== Prohibitin-1, mitochondrial (PHB1) in Arabidopsis thaliana [O49460] ==

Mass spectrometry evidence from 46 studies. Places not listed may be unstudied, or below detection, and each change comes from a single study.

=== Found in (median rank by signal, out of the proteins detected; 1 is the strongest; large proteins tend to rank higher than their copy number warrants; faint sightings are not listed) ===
* seed; rank 550 of 7800 (1 study)
* cultured cells; rank 440 of 3500 (3 studies, 390 to 440)
* cell suspension culture; rank 620 of 4800 (1 study)
* leaf trichomes; rank 350 of 940 (1 study)
* leaf epidermis (Arabidopsis thaliana with Fusarium graminearum); rank 770 of 3600 (1 study)
* dry seed; rank 740 of 2800 (1 study)
* leaf epidermis; rank 920 of 3700 (1 study)
* root; rank 1400 of 5700 (6 studies, 760 to 1900)
* seedling; rank 1400 of 3900 (14 studies, middle half 1100 to 2000)
* rosette; rank 1600 of 4600 (2 studies, 1600 to 1700)
* leaf; rank 1600 of 3500 (4 studies, 1000 to 1800)
* embryo; rank 1200 of 1900 (1 study)
* shoot; rank 2100 of 5200 (4 studies, 710 to 3200)
* seedling (Arabidopsis thaliana with Actinacidiphila bryophytorum); rank 1500 of 2400 (1 study)
* seedling (Arabidopsis thaliana with Actinacidiphila cocklensis); rank 1500 of 2400 (1 study)
* whole plant; rank 2200 of 4600 (5 studies, 1700 to 2500)

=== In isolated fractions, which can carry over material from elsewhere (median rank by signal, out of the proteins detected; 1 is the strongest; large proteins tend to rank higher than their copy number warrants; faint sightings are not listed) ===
* chloroplasts; rank 170 of 3700 (1 study)
* root, plasma membrane; rank 260 of 4800 (1 study)
* inflorescence, nuclei-enriched extract; rank 770 of 3200 (1 study)
* seed, polysomes; rank 1300 of 5300 (1 study)

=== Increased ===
* ciaf1-1 mutant vs wild type Col-0, in leaves of mature rosette of Arabidopsis thaliana: 1.3× (n=2)
* imbibed (48 h) vs after-ripened seeds, monosomal fraction, in seeds of Arabidopsis thaliana accession Col-0: quantified only in Col IM mono (n=3)
* var1-1 mutant vs wild type, under cold stress at 12 °C, in whole Arabidopsis thaliana plants: 1.5× (n=3)

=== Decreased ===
* 10 mM KNO3 vs 1 mM KNO3, in Col-0 wild type, in roots of 11-day-old Arabidopsis thaliana seedlings: 2.6× (n=4)

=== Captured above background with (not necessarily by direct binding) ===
* TurboID-ROP6 pull-down vs TurboID-YFP alone, both mock-treated, in streptavidin pull-downs from 7-day-old Arabidopsis thaliana seedlings expressing TurboID-Venus-ROP6 vs streptavidin pull-downs from 7-day-old Arabidopsis thaliana seedlings expressing TurboID-YFP: quantified only in ROP6 mock (n=3)